Tetratricopeptide TPR_2 repeat protein (Fjoh_2585), Flavobacterium johnsoniae

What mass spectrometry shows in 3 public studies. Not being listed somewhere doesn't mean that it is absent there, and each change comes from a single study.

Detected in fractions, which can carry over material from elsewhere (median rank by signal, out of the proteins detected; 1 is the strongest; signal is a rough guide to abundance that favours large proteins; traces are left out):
  cultured cells, soluble fraction [no. 180 of 2400 (1 study)]
  cultured cells, membranes [no. 330 of 1700 (2 studies, 260 to 410)]
  cultured cells, culture medium [no. 350 of 1200 (1 study)]
  cultured cells, outer membrane [no. 490 of 1800 (1 study)]